== Probable ATP-dependent RNA helicase DDX10 (Ddx10), Mus musculus ==

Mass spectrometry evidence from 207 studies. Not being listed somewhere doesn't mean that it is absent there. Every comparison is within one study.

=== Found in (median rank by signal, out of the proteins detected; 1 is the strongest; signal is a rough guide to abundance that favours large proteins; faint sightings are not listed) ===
- muscle stem cells	no. 120 of 6900 (1 study)
- naive CD8+ T cells	no. 630 of 4700 (2 studies, 170 to 1100)
- naive CD4+ T cells	no. 670 of 4200 (2 studies, 540 to 800)
- activated CD4+ T cells	no. 710 of 4600 (2 studies)
- ML-1 cells	no. 890 of 7000 (1 study)
- lymph node T cells	no. 980 of 7000 (1 study)
- NSC-34 cells	no. 1200 of 6300 (1 study)
- spermatocytes	no. 1300 of 7000 (1 study)
- CGR8 cells	no. 1200 of 6000 (1 study)
- B16-F10 cells	no. 1400 of 7400 (1 study)
- Th2 cells	no. 1500 of 7200 (2 studies, 870 to 2100)
- gastruloids	no. 1200 of 5000 (1 study)
- MH22a cells	no. 1500 of 6300 (1 study)
- spermatogonia	no. 1500 of 5900 (2 studies, 1300 to 1700)
- Hepa 1-6 cells	no. 1700 of 7800 (1 study)
- cortical GFP-negative cells	no. 1100 of 3200 (1 study)
- N9 microglia	no. 1600 of 6300 (1 study)
- E0771 cells	no. 1600 of 6000 (1 study)
- Th17 cells	no. 1700 of 6000 (1 study)
- LM3 cells	no. 1700 of 5800 (1 study)
- immortalized macrophages	no. 1500 of 4900 (1 study)
- B cells	no. 1700 of 6000 (3 studies, 660 to 2900)
- LLC cells	no. 1700 of 5500 (1 study)
- pluripotent stem cells	no. 2000 of 7000 (1 study)
- activated B cells	no. 2100 of 7800 (2 studies, 1600 to 2500)
- embryonic stem cells	no. 1700 of 5100 (22 studies, middle half 1400 to 2000)
- cecum	no. 1600 of 4200 (1 study)
- Neuro-2a cells	no. 2100 of 6900 (3 studies, 2100 to 2800)
- cytotoxic T cells	no. 2100 of 6600 (5 studies, 2000 to 2200)
- spinal cord stem cell cultures	no. 1800 of 4900 (1 study)
- BMA3.1A7 cells	no. 1900 of 5500 (1 study)
- CD8+ T cells	no. 2100 of 6700 (12 studies, middle half 1800 to 2300)
- T-cell blasts	no. 1700 of 4100 (1 study)
- KP-1 cells	no. 1600 of 3600 (1 study)
- MEF cells	no. 1900 of 5100 (1 study)
- blood progenitor cells	no. 2600 of 8300 (1 study)
- head	no. 2200 of 5800 (1 study)
- embryonic fibroblasts	no. 2300 of 6400 (15 studies, middle half 1900 to 3400)
- embryo	no. 2200 of 5700 (1 study)
- J774A.1 cells	no. 2300 of 5900 (1 study)
- cancer-associated fibroblasts	no. 2300 of 5500 (1 study)
- IMG microglial cells	no. 2800 of 7700 (2 studies, 1900 to 3600)
- T cells	no. 2500 of 6100 (3 studies, 1400 to 2700)
- Y1 cells	no. 1900 of 3400 (1 study)
- colon epithelium (Mus musculus with Citrobacter rodentium)	no. 2600 of 6300 (1 study)
- NIH-3T3 cells	no. 2600 of 6200 (4 studies, 1500 to 3200)
- fibroblasts	no. 2700 of 6400 (2 studies, 2600 to 2800)
- hepatoma cells	no. 3100 of 8600 (1 study)
- primary myoblasts	no. 2400 of 5000 (2 studies, 1900 to 2900)
- spleen B cells	no. 2600 of 5900 (2 studies, 2400 to 2800)
- CD4+ T cells	no. 2800 of 7100 (6 studies, 1000 to 3900)
- induced regulatory T cells	no. 2100 of 3800 (1 study)
- BV-2 cells	no. 2700 of 6200 (3 studies, 340 to 3600)
- immortalized bone marrow-derived macrophages	no. 2600 of 5700 (2 studies, 2500 to 2700)
- hepatocytes	no. 3000 of 7100 (2 studies, 1600 to 4400)
- pancreatic cancer organoids	no. 2500 of 5100 (1 study)
- kidney medullary cells	no. 2300 of 4200 (1 study)
- Hoxb8-derived macrophages	no. 2300 of 4300 (1 study)
- CLU177 cells	no. 2300 of 4100 (1 study)
- ovary	no. 2800 of 5900 (1 study)
- AML12 cells	no. 2700 of 5600 (2 studies, 1600 to 3800)
- Ba/F3 cells	no. 2700 of 5300 (2 studies, 2400 to 2900)
- colon epithelial cells	no. 2900 of 6200 (2 studies, 2800 to 3000)
- testis	no. 3500 of 8900 (2 studies, 3100 to 3900)
- preMegE bone marrow progenitors	no. 2400 of 4200 (1 study)
- KPK cells	no. 2300 of 3700 (1 study)
- preCFU-E bone marrow progenitors	no. 2500 of 4400 (1 study)
- Pfa1 cells	no. 2400 of 4100 (1 study)
- small cell lung cancer cells	no. 2900 of 5700 (1 study)
- posterior presomitic mesoderm	no. 3300 of 7400 (1 study)
- microglia	no. 3300 of 7000 (3 studies, 920 to 4700)
- intestinal organoids	no. 2800 of 5300 (2 studies, 2000 to 3700)
- kidney	no. 3700 of 8700 (2 studies, 3500 to 3800)
- lung adenocarcinoma cells	no. 2900 of 5500 (1 study)
- RAW264.7 cells	no. 2900 of 5300 (3 studies, 2700 to 3000)
- bone marrow inflammatory monocytes	no. 3300 of 6700 (1 study)
- anterior presomitic mesoderm	no. 3500 of 7500 (1 study)
- round spermatids	no. 3200 of 6100 (2 studies, 2300 to 4200)
- embryo head	no. 3600 of 7400 (1 study)
- mIMCD-3 cells	no. 3000 of 5100 (2 studies, 2900 to 3000)
- MutuDC cells	no. 3400 of 6400 (1 study)
- somites	no. 3700 of 7500 (1 study)
- retinal progenitor cells	no. 3000 of 4700 (1 study)
- iKras PDAC cells	no. 3100 of 5100 (1 study)
- spinal cord macrophages	no. 4000 of 8400 (1 study)
- bEnd.3 cells	no. 3300 of 5600 (1 study)
- hematopoietic progenitor cells	no. 3600 of 6600 (1 study)
- natural killer cells	no. 3100 of 4600 (1 study)
- C2C12 cells	no. 3900 of 7200 (1 study)
- Hoxb8 progenitor cells	no. 3100 of 4800 (1 study)
- bone marrow-derived macrophages	no. 3700 of 6300 (3 studies, 3300 to 4200)
- cortical astrocytes	no. 3800 of 6500 (1 study)
- thymus	no. 4200 of 7900 (2 studies, 3100 to 5300)
- spinal cord neural stem cells	no. 3500 of 5400 (1 study)
- small intestine epithelium	no. 3400 of 4900 (1 study)
- pancreatic epithelial cells	no. 3600 of 5400 (1 study)
- tenocytes	no. 3900 of 6200 (1 study)
- B16 cells	no. 3800 of 5600 (1 study)
- pancreatic cancer cells	no. 4300 of 7100 (1 study)
- pancreas	no. 4600 of 7900 (1 study)
- mini-oocytes	no. 4000 of 6000 (1 study)
- glomeruli	no. 5300 of 9700 (1 study)
- γδT17 cells	no. 4300 of 6100 (1 study)
- liver	no. 5000 of 7400 (9 studies, middle half 4400 to 5200)
- striatum	no. 5400 of 8800 (1 study)
- lung fibroblasts	no. 4900 of 7100 (1 study)
- spleen	no. 5600 of 8400 (4 studies, 3100 to 6000)
- cortical neurons	no. 5900 of 8600 (1 study)
- brain	no. 6800 of 11000 (1 study)

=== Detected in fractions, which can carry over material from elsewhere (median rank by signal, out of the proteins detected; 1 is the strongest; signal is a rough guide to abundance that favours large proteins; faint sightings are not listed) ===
- pluripotent stem cells, chromatin	no. 400 of 5600 (1 study)
- embryonic stem cells, chromatin	no. 350 of 3500 (5 studies, 210 to 420)
- leptotene/zygotene spermatocytes, chromatin	no. 360 of 1700 (1 study)
- early differentiated embryonic stem cells, chromatin	no. 630 of 4200 (1 study)
- embryonic stem cells, nucleus	no. 760 of 4200 (3 studies, 330 to 1100)
- embryonic stem cells, mitotic chromosomes	no. 680 of 3100 (1 study)
- epiblast stem cells, chromatin	no. 770 of 4000 (1 study)
- T-cell blasts, T-cell immunological synaptosomes	no. 770 of 3300 (1 study)
- T-cell blasts, exosomes	no. 770 of 3100 (1 study)
- stem cells, chromatin	no. 1400 of 4600 (1 study)
- C2C12 cells, nucleus	no. 1700 of 5800 (1 study)
- mesothelial cells, membranes	no. 1800 of 6000 (1 study)

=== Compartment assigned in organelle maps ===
- nucleus, non-chromatin	E14TG2a cells
- nucleus	liver

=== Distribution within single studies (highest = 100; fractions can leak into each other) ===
- BV-2 cells 100, microglia 35, cultured microglia 6
- kidney 100, liver 76, brain 26
- fractions of neural stem cells: nucleus 100, cytosol 22, whole 22

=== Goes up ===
- 8-cell embryo vs 4-cell embryo [mouse oocytes and preimplantation embryos]: 1.6× (n=3)
- LPS + IL-4 stimulation vs naive [primary B cells from mouse lymph nodes, activated in culture]: 2.7× (n=3)
- activated vs naive [primary B cells from mouse lymph nodes]: 3.3× (n=3)
- LPS and IL-4 (24 h) vs naive [CD19+ B cells sorted from lymph nodes of adult C57BL/6 mice]: 2.6× (n=3)
- anti-IgM + anti-CD40 (40 h) vs naive [B cells purified from lymph nodes of adult C57BL/6 mice]: 1.6× (n=3)
- CD3/CD28 activation for 24 h vs non-stimulated, empty vector [primary CD4+ T cells from mice transduced with an empty vector]: 1.8× (n=4)
- CD3/CD28 activation for 48 h vs non-stimulated, empty vector [primary CD4+ T cells from mice transduced with an empty vector]: 2× (n=4)
- wild-type C. rodentium-attached cells (6 dpi) vs uninfected [EpCAM+ colonic epithelial cells sorted from distal colon of C57BL/6 mice]: 1.4× (n=3)
- CRM12 C. rodentium-attached cells (6 dpi) vs uninfected [EpCAM+ colonic epithelial cells sorted from distal colon of C57BL/6 mice]: 1.4× (n=3)
- CYLD-deficient vs wild-type, day 3 of reprogramming [mouse embryonic fibroblasts and early iPSC colonies during reprogramming with Yamanaka factors]: 1.5× (n=3)
- CYLD-deficient vs wild-type, day 4 of reprogramming [mouse embryonic fibroblasts and early iPSC colonies during reprogramming with Yamanaka factors]: 1.9× (n=3)
- day 3 vs day 0 of reprogramming, CYLD-deficient [mouse embryonic fibroblasts and early iPSC colonies during reprogramming with Yamanaka factors]: 1.9× (n=3)
- 2iL to serum/LIF for 3 days vs 2iL [mouse E14Tg2a embryonic stem cells]: 1.5× (n=3)
- Pam3CSK4 (100 ng/mL, 6 h) vs untreated [immortalized bone-marrow-derived macrophages from mice]: 2.6× (n=3)
- transfected Kdo2-lipid A (1 ng/mL, 24 h) vs untreated [immortalized bone-marrow-derived macrophages from mice]: 2.3× (n=3)
- Pam3CSK4 priming then transfected lipid IVa vs untreated [immortalized bone-marrow-derived macrophages from mice]: 2.2× (n=3)
- wild-type Citrobacter rodentium infection vs uninfected [intestinal epithelial cells isolated from the colon of mice]: 1.9× (n=2)
- liver-specific Lonp1 knockout vs wild type [liver of mice]: 2.5× (n=3)
- osmotic stress (sucrose 450 mosm/L, 24 h) vs control medium, both mock transfected [mouse embryonic fibroblast (MEF) cells]: 2.5× (n=5)
- osmotic stress (sucrose 450 mosm/L, 24 h) vs control medium, both Bpgm knockdown [mouse embryonic fibroblast (MEF) cells]: 2.3× (n=5)
- 24 h activation with anti-CD3/CD28 vs resting, young mice [naive CD4+ T cells purified from spleens of mice]: 2.3× (n=3)
- siRNA knockdown vs negative control siRNA [cultured NG2-positive pericytes from mouse skin]: 2.1× (n=3)
- round spermatids vs late diplotene spermatocytes [sorted male germ cells from mouse testis]: 8.3× (n=3)
- Stat3 S727 mutant vs wild type [in vitro differentiated Th17 T cells from mouse]: 3.8× (n=4)

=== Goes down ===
- Compound 27 Elovl1 inhibitor (7 days) vs vehicle [membrane fraction of bone marrow cells from INR leukemic mice co-cultured with bone marrow endothelial cells]: quantified only in 7 d vehicle (n=3)
- C. rodentium-attached vs non-attached cells, wild-type infection at 6 dpi [EpCAM+ colonic epithelial cells sorted from distal colon of C57BL/6 mice]: 1.7× (n=3)
- C. rodentium-attached vs non-attached cells, CRM12 infection at 6 dpi [EpCAM+ colonic epithelial cells sorted from distal colon of C57BL/6 mice]: 1.5× (n=3)
- 2i + LIF medium vs serum + LIF medium [chromatin purified by SPACE from 46C mouse embryonic stem cells]: 2× (n=2)
- differentiated enterocyte-like state (Wnt inhibition with IWP-2) vs crypt-like state (Wnt stimulation with CHIR99021) [mini-gut organoids grown from mouse Lgr5+ intestinal stem cells in Matrigel]: 4.3× (n=3)
- differentiated (Wnt inhibition, IWP-2) vs crypt-like (Wnt stimulation, CHIR99021) [mini-gut organoids grown in Matrigel from mouse Lgr5+ intestinal stem cells]: 4.5× (n=3)
- CCl4 vs olive oil control [liver of male C57BL/6 mice]: 1.4× (n=3)
- 450 mOsm/l medium vs 350 mOsm/l control, both at 37 °C [quiescent primary lung fibroblasts from mice, grown to confluence in culture]: 1.4× (n=2)
- 32 °C vs 37 °C, both in 350 mOsm/l medium [quiescent primary lung fibroblasts from mice, grown to confluence in culture]: 1.4× (n=2)
- tirapazamine-resistant subline (kept in 5 µM tirapazamine) vs parental line [mouse MH22a hepatoma cells]: 1.3× (n=3)
- early diplotene vs late pachytene spermatocytes [sorted male germ cells from mouse testis]: 1.9× (n=3)

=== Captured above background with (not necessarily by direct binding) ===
- EdU pulse-chase (2 h) vs DMSO control with 2 h chase [streptavidin pull-downs of EdU-labelled DNA-bound proteins from murine polyomavirus-infected C57 mouse embryonic fibroblasts]: quantified only in Chase EdU (n=5)
- EU-labelled vs no-EU control, 0 h of NANOG degradation [EU-RNA click-chemistry pull-downs from mouse embryonic stem cells]: quantified only in EU 0 h (n=3)
- EU-labelled vs no-EU control, 2 h of NANOG degradation [EU-RNA click-chemistry pull-downs from mouse embryonic stem cells]: quantified only in EU 2 h (n=3)
- EU-labelled vs no-EU control, 6 h of NANOG degradation [EU-RNA click-chemistry pull-downs from mouse embryonic stem cells]: 4.5× (n=3)
- POLE3-TurboID pull-down vs control [streptavidin pull-downs of biotinylated proteins from S-phase synchronized mouse NIH3T3 cells]: 48× (n=2)
- Biotin-pd7SK pull-down vs scrambled Biotin-scr control [streptavidin pull-downs with biotinylated RNA oligonucleotides from lysate of mouse NSC-34 cells]: 2.4× (n=3)

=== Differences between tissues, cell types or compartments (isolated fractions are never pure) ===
- kidney vs brain [Mus musculus]: 3.7× higher (n=2)
- liver vs brain [Mus musculus]: 2.8× higher (n=2)
- nucleus vs whole cell input [mouse neural stem cells]: 4.7× higher (n=4)
- nucleus vs cytosol [mouse neural stem cells]: 4.5× higher (n=4)
- exosomes vs parental cell lysate [Mus musculus T-cell blasts]: 6.2× higher (n=3)
- exosomes vs parental cell lysate [Mus musculus T-cell blasts]: 2.3× higher (n=3)

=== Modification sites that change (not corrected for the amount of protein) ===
- S522 phosphorylation (Q80Y44): HBSS starvation (1 h) vs fed DMEM, in ULK1-re-expressing cells [ULK1/ULK2 double knockout mouse embryonic fibroblasts]: 1.7× lower (n=5)
- S522 phosphorylation (Q80Y44): 450 mOsm/l medium vs 350 mOsm/l control, both at 37 °C [quiescent primary lung fibroblasts from mice, grown to confluence in culture]: 1.5× lower (n=2)
- S522 phosphorylation (Q80Y44): 32 °C vs 37 °C, both in 350 mOsm/l medium [quiescent primary lung fibroblasts from mice, grown to confluence in culture]: 1.5× lower (n=2)
- S549 phosphorylation (Q80Y44): 450 mOsm/l medium vs 350 mOsm/l control, both at 37 °C [quiescent primary lung fibroblasts from mice, grown to confluence in culture]: 1.4× lower (n=2)
- S606 and/or S609 phosphorylation (Q80Y44): ruxolitinib and EPO vs EPO alone, wild-type JAK2 [mouse Ba/F3 pro-B cells expressing JAK2]: 2.5× lower (n=4)